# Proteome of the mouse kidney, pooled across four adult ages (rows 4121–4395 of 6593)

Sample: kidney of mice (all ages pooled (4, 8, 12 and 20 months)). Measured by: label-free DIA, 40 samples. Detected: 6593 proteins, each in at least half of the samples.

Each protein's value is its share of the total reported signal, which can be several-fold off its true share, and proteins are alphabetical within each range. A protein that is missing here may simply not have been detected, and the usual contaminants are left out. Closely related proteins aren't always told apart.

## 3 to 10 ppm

| gene name | description |
| --- | --- |
| A430005L14Rik | RIKEN cDNA A430005L14 gene |
| Adam9 | Disintegrin and metalloproteinase domain-containing protein 9 |
| Afap1 | Actin filament-associated protein 1 |
| Agpat5 | 1-acyl-sn-glycerol-3-phosphate acyltransferase epsilon |
| Ahctf1 | Protein ELYS |
| Akt1s1 | Proline-rich AKT1 substrate 1 |
| Alkbh3 | Alpha-ketoglutarate-dependent dioxygenase alkB homolog 3 |
| Ampd3 | AMP deaminase 3 |
| Ankmy2 | Ankyrin repeat and MYND domain-containing protein 2 |
| Ankrd46 | Ankyrin repeat domain-containing protein 46 |
| Ano10 | Anoctamin-10 |
| Ap3s1 | AP-3 complex subunit sigma-1 |
| Ap3s2 | AP-3 complex subunit sigma-2 |
| Arhgap35 | Rho GTPase-activating protein 35 |
| Aspn | Asporin |
| Atg5 | Autophagy protein 5 |
| Atp2a3 | Sarcoplasmic/endoplasmic reticulum calcium ATPase 3 |
| Baz1b | Tyrosine-protein kinase BAZ1B |
| Bcar1 | Breast cancer anti-estrogen resistance protein 1 |
| Bco2 | Carotenoid-cleaving dioxygenase, mitochondrial |
| Bloc1s1 | Biogenesis of lysosome-related organelles complex 1 subunit 1 |
| C1galt1 | Glycoprotein-N-acetylgalactosamine 3-beta-galactosyltransferase 1 |
| C8g | Complement component C8 gamma chain |
| Ca1 | Carbonic anhydrase 1 |
| Carmil1 | F-actin-uncapping protein LRRC16A |
| Ccdc43 | Coiled-coil domain-containing protein 43 |
| Ccdc50 | Coiled-coil domain-containing protein 50 |
| Cd5l | CD5 antigen-like |
| Cdk11b | Cyclin-dependent kinase 11B |
| Cdk6 | Cyclin-dependent kinase 6 |
| Ces1 | Liver carboxylesterase 1 |
| Cfd | Complement factor D |
| Chkb | Choline/ethanolamine kinase |
| Chm | Rab proteins geranylgeranyltransferase component A 1 |
| Ciao2a | Cytosolic iron-sulfur assembly component 2A |
| Ciao2b | Cytosolic iron-sulfur assembly component 2B |
| Cldn8 | Claudin-8 |
| Clip2 | CAP-Gly domain-containing linker protein 2 |
| Clptm1l | Lipid scramblase CLPTM1L |
| Cmip | C-Maf-inducing protein |
| Cndp1 | Beta-Ala-His dipeptidase |
| Cog3 | Conserved oligomeric Golgi complex subunit 3 |
| Cog6 | Conserved oligomeric Golgi complex subunit 6 |
| Cps1 | Carbamoyl-phosphate synthase [ammonia], mitochondrial |
| Cpsf1 | Cleavage and polyadenylation specificity factor subunit 1 |
| Creld2 | Protein disulfide isomerase Creld2 |
| Cspg4 | Chondroitin sulfate proteoglycan 4 |
| Cul4a | Cullin-4A |
| Dcaf6 | DDB1- and CUL4-associated factor 6 |
| Ddx18 | ATP-dependent RNA helicase DDX18 |
| Ddx3y | ATP-dependent RNA helicase DDX3Y |
| Dhrs13 | Dehydrogenase/reductase SDR family member 13 |
| Dhx29 | ATP-dependent RNA helicase DHX29 |
| Dis3 | Exosome complex exonuclease RRP44 |
| Dis3l2 | DIS3-like exonuclease 2 |
| Dnajb2 | DnaJ homolog subfamily B member 2 |
| Dnajc2 | DnaJ homolog subfamily C member 2 |
| Dnlz | DNL-type zinc finger protein |
| Dpp9 | Dipeptidyl peptidase 9 |
| Dut | Deoxyuridine 5'-triphosphate nucleotidohydrolase |
| Dvl1 | Segment polarity protein dishevelled homolog DVL-1 |
| Efemp1 | EGF-containing fibulin-like extracellular matrix protein 1 |
| Eif2s3y | Eukaryotic translation initiation factor 2 subunit 3, Y-linked |
| Elovl1 | Very long chain fatty acid elongase 1 |
| Eml1 | Echinoderm microtubule-associated protein-like 1 |
| Enpp5 | Ectonucleotide pyrophosphatase/phosphodiesterase family member 5 |
| Ephb4 | Ephrin type-B receptor 4 |
| Evi5 | Ecotropic viral integration site 5 protein |
| Fam107b | Protein FAM107B |
| Fam120c | Constitutive coactivator of PPAR-gamma-like protein 2 |
| Fbxl15 | F-box/LRR-repeat protein 15 |
| Fbxw11 | F-box/WD repeat-containing protein 11 |
| Fhip1b | FHF complex subunit HOOK-interacting protein 1B |
| Fip1l1 | Pre-mRNA 3'-end-processing factor FIP1 |
| Fndc3a | Fibronectin type-III domain-containing protein 3A |
| G6pc3 | Glucose-6-phosphatase 3 |
| Gabarapl2 | Gamma-aminobutyric acid receptor-associated protein-like 2 |
| Gcc2 | GRIP and coiled-coil domain-containing protein 2 |
| Gnaz | Guanine nucleotide-binding protein G(z) subunit alpha |
| Gpm6b | Neuronal membrane glycoprotein M6-b |
| Grcc10 | Protein C10 |
| Gripap1 | GRIP1-associated protein 1 |
| Gstcd | Glutathione S-transferase C-terminal domain-containing protein |
| Gstm4 | Glutathione S-transferase Mu 4 |
| Gtpbp8 | GTP-binding protein 8 |
| Gucy1a1 | Guanylate cyclase soluble subunit alpha-1 |
| H1-3 | Histone H1.3 |
| Hbs1l | HBS1-like protein |
| Hdac10 | Polyamine deacetylase HDAC10 |
| Hdac2 | Histone deacetylase 2 |
| Hemk2 | Methyltransferase HEMK2 |
| Herc4 | Probable E3 ubiquitin-protein ligase HERC4 |
| Hkdc1 | Hexokinase HKDC1 |
| Hp | Haptoglobin |
| Hsd17b7 | 3-keto-steroid reductase/17-beta-hydroxysteroid dehydrogenase 7 |
| Hspa13 | Heat shock 70 kDa protein 13 |
| Idnk | Probable gluconokinase |
| Ifi35 | Interferon-induced 35 kDa protein homolog |
| Ighv14-1 | Immunoglobulin heavy variable 14-1 |
| Igkv4-57 | Immunoglobulin kappa variable 4-57 |
| Igkv5-48 | Immunoglobulin kappa variable 5-48 |
| Ik | Protein Red |
| Ilkap | Integrin-linked kinase-associated serine/threonine phosphatase 2C |
| Impact | Protein IMPACT |
| Inhca | Inhibitor of carbonic anhydrase |
| Itpr3 | Inositol 1,4,5-trisphosphate-gated calcium channel ITPR3 |
| Kcnj15 | ATP-sensitive inward rectifier potassium channel 15 |
| Kif2a | Kinesin-like protein KIF2A |
| Kng2 | Kininogen 2 |
| Kti12 | Protein KTI12 homolog |
| Lama5 | Laminin subunit alpha-5 |
| Lamb2 | Laminin subunit beta-2 |
| Larp1 | La-related protein 1 |
| Lemd2 | LEM domain-containing protein 2 |
| Lgalsl | Galectin-related protein |
| Lpgat1 | Acyl-CoA:lysophosphatidylglycerol acyltransferase 1 |
| Lrrc8d | Volume-regulated anion channel subunit LRRC8D |
| Lrrk2 | Leucine-rich repeat serine/threonine-protein kinase 2 |
| Lss | Lanosterol synthase |
| Mad1l1 | Mitotic spindle assembly checkpoint protein MAD1 |
| Mboat7 | Membrane-bound acylglycerophosphatidylinositol O-acyltransferase MBOAT7 |
| Me2 | NAD-dependent malic enzyme, mitochondrial |
| Metap1d | Methionine aminopeptidase 1D, mitochondrial |
| Mettl15 | 12S rRNA N(4)-cytidine methyltransferase METTL15 |
| Mff | Mitochondrial fission factor |
| Mgl2 | Macrophage galactose N-acetyl-galactosamine-specific lectin 2 |
| Miga2 | Mitoguardin 2 |
| Mink1 | Misshapen-like kinase 1 |
| Mios | GATOR2 complex protein MIOS |
| Mospd2 | Motile sperm domain-containing protein 2 |
| Mrpl20 | Large ribosomal subunit protein bL20m |
| Mrto4 | mRNA turnover protein 4 homolog |
| mt-Nd2 | NADH-ubiquinone oxidoreductase chain 2 |
| Mthfs | 5-formyltetrahydrofolate cyclo-ligase |
| Mtmr6 | Phosphatidylinositol-3,5-bisphosphate 3-phosphatase MTMR6 |
| Mtx3 | Metaxin |
| Mvk | Mevalonate kinase |
| Myo3b | Myosin-IIIb |
| Naa10 | N-alpha-acetyltransferase 10 |
| Naa35 | N-alpha-acetyltransferase 35, NatC auxiliary subunit |
| Nasp | Nuclear autoantigenic sperm protein |
| Ncoa7 | Nuclear receptor coactivator 7 |
| Ndel1 | Nuclear distribution protein nudE-like 1 |
| Nedd4l | E3 ubiquitin-protein ligase NEDD4-like |
| Nemf | Ribosome quality control complex subunit NEMF |
| Nexn | Nexilin |
| Nfkb1 | Nuclear factor NF-kappa-B p105 subunit |
| Nfyc | Nuclear transcription factor Y subunit gamma |
| Nmi | N-myc-interactor |
| Nox4 | NADPH oxidase 4 |
| Nphs2 | Podocin |
| Nrp1 | Neuropilin-1 |
| Nudcd3 | NudC domain-containing protein 3 |
| Nup62 | Nuclear pore glycoprotein p62 |
| Oma1 | Metalloendopeptidase OMA1, mitochondrial |
| Orm1 | Alpha-1-acid glycoprotein 1 |
| Osbpl2 | Oxysterol-binding protein-related protein 2 |
| Osbpl6 | Oxysterol-binding protein-related protein 6 |
| Otud6b | Deubiquitinase OTUD6B |
| P4ha1 | Prolyl 4-hydroxylase subunit alpha-1 |
| Paqr5 | Membrane progestin receptor gamma |
| Parp12 | Protein mono-ADP-ribosyltransferase PARP12 |
| Pbdc1 | Protein PBDC1 |
| Pde3a | cGMP-inhibited 3',5'-cyclic phosphodiesterase 3A |
| Pde8a | High affinity cAMP-specific and IBMX-insensitive 3',5'-cyclic phosphodiesterase 8A |
| Pds5a | Sister chromatid cohesion protein PDS5 homolog A |
| Pex12 | Peroxisome assembly protein 12 |
| Pgap1 | GPI inositol-deacylase |
| Pigbos1 | Pigb opposite strand 1 |
| Pik3c2a | Phosphatidylinositol 4-phosphate 3-kinase C2 domain-containing subunit alpha |
| Pik3c3 | Phosphatidylinositol 3-kinase catalytic subunit type 3 |
| Pik3r1 | Phosphatidylinositol 3-kinase regulatory subunit alpha |
| Plau | Urokinase-type plasminogen activator |
| Pnkd | Probable thioesterase PNKD |
| Pnkp | Bifunctional polynucleotide phosphatase/kinase |
| Poglut3 | Protein O-glucosyltransferase 3 |
| Polg2 | DNA polymerase subunit gamma-2 |
| Pon3 | Serum paraoxonase/lactonase 3 |
| Ppfia1 | Ppfia1 protein |
| Ppl | Periplakin |
| Ppp1r14a | Protein phosphatase 1 regulatory subunit 14A |
| Ppp2r1b | Serine/threonine-protein phosphatase 2A 65 kDa regulatory subunit A beta isoform |
| Prkag2 | 5'-AMP-activated protein kinase subunit gamma-2 |
| Prorp | Mitochondrial ribonuclease P catalytic subunit |
| Prpf3 | U4/U6 small nuclear ribonucleoprotein Prp3 |
| Prpf38b | Pre-mRNA-splicing factor 38B |
| Psca | Prostate stem cell antigen |
| Psmb8 | Proteasome subunit beta type-8 |
| Ptpn13 | Tyrosine-protein phosphatase non-receptor type 13 |
| Pxk | PX domain-containing protein kinase-like protein |
| Q8C3W1 | Uncharacterized protein C1orf198 homolog |
| Q8WUR0 | Protein C19orf12 homolog |
| Rbm17 | Splicing factor 45 |
| Rbm22 | Pre-mRNA-splicing factor RBM22 |
| Rbm4b | RNA-binding protein 4B |
| Rbms2 | RNA-binding motif, single-stranded-interacting protein 2 |
| Reep3 | Receptor expression-enhancing protein 3 |
| Rfc2 | Replication factor C subunit 2 |
| Rgl3 | Ral guanine nucleotide dissociation stimulator-like 3 |
| Rilpl1 | RILP-like protein 1 |
| Ring1 | E3 ubiquitin-protein ligase RING1 |
| Ripor1 | Rho family-interacting cell polarization regulator 1 |
| Rnf121 | E3 ubiquitin ligase Rnf121 |
| Rps6ka1 | Ribosomal protein S6 kinase alpha-1 |
| Rusf1 | RUS family member 1 |
| S100a9 | Protein S100-A9 |
| Scg2 | Secretogranin-2 |
| Sdsl | Serine dehydratase-like |
| Selenbp2 | Selenium-binding protein 2 |
| Septin6 | Septin-6 |
| Serpina1e | Alpha-1-antitrypsin 1-5 |
| Serpinf1 | Pigment epithelium-derived factor |
| Sh2d4a | SH2 domain-containing protein 4A |
| Shank3 | SH3 and multiple ankyrin repeat domains protein 3 |
| Sirpa | Tyrosine-protein phosphatase non-receptor type substrate 1 |
| Skic2 | Superkiller complex protein 2 |
| Slc25a40 | Mitochondrial glutathione transporter SLC25A40 |
| Slc26a4 | Pendrin |
| Slc35f6 | Solute carrier family 35 member F6 |
| Slc43a3 | Equilibrative nucleobase transporter 1 |
| Slc6a8 | Sodium- and chloride-dependent creatine transporter 1 |
| Slc9a1 | Sodium/hydrogen exchanger 1 |
| Slco4c1 | Solute carrier organic anion transporter family member 4C1 |
| Slfn5 | Schlafen family member 5 |
| Smim12 | Small integral membrane protein 12 |
| Sntb1 | Beta-1-syntrophin |
| Sort1 | Sortilin |
| Srcin1 | SRC kinase-signaling inhibitor 1 |
| St14 | Suppressor of tumorigenicity 14 protein homolog |
| Stam2 | Signal transducing adapter molecule 2 |
| Stau1 | Double-stranded RNA-binding protein Staufen homolog 1 |
| Stx16 | Syntaxin-16 |
| Stx18 | Syntaxin-18 |
| Syvn1 | E3 ubiquitin-protein ligase synoviolin |
| Tbck | TBC domain-containing protein kinase-like protein |
| Tbl1x | F-box-like/WD repeat-containing protein TBL1X |
| Thoc3 | THO complex subunit 3 |
| Thoc6 | THO complex subunit 6 homolog |
| Thy1 | Thy-1 membrane glycoprotein |
| Tk2 | Thymidine kinase 2, mitochondrial |
| Tm7sf3 | Transmembrane 7 superfamily member 3 |
| Tmed1 | Transmembrane emp24 domain-containing protein 1 |
| Tmed3 | Transmembrane emp24 domain-containing protein 3 |
| Tmem131 | Transmembrane protein 131 |
| Tmem143 | Transmembrane protein 143 |
| Tmem147 | BOS complex subunit TMEM147 |
| Tmem177 | Transmembrane protein 177 |
| Tmem223 | Transmembrane protein 223 |
| Tmem245 | Transmembrane protein 245 |
| Tmem50b | Transmembrane protein 50B |
| Tmppe | Transmembrane protein with metallophosphoesterase domain |
| Top2a | DNA topoisomerase 2-alpha |
| Trappc10 | Trafficking protein particle complex subunit 10 |
| Trappc2 | Trafficking protein particle complex subunit 2 |
| Trappc8 | Trafficking protein particle complex 8 |
| Trim56 | E3 ubiquitin-protein ligase TRIM56 |
| Ttc1 | Tetratricopeptide repeat protein 1 |
| Tulp3 | Tubby-related protein 3 |
| Txnip | Thioredoxin-interacting protein |
| Ube2b | Ubiquitin-conjugating enzyme E2 B |
| Ubl3 | Ubiquitin-like protein 3 |
| Ubxn6 | UBX domain-containing protein 6 |
| Uevld | Ubiquitin-conjugating enzyme E2 variant 3 |
| Ufsp1 | Ufm1-specific protease 1 |
| Usp12 | Ubiquitin carboxyl-terminal hydrolase 12 |
| Usp19 | Ubiquitin carboxyl-terminal hydrolase 19 |
| Usp8 | Ubiquitin carboxyl-terminal hydrolase 8 |
| Vps13a | Intermembrane lipid transfer protein VPS13A |
| Vps13c | Intermembrane lipid transfer protein VPS13C |
| Vps13d | Vacuolar protein sorting 13D |
| Wipi2 | WD repeat domain phosphoinositide-interacting protein 2 |
| Yif1a | Protein YIF1A |
| Zc3h18 | Zinc finger CCCH domain-containing protein 18 |
| Zc3hav1 | Zinc finger CCCH-type antiviral protein 1 |
| Zhx2 | Zinc fingers and homeoboxes protein 2 |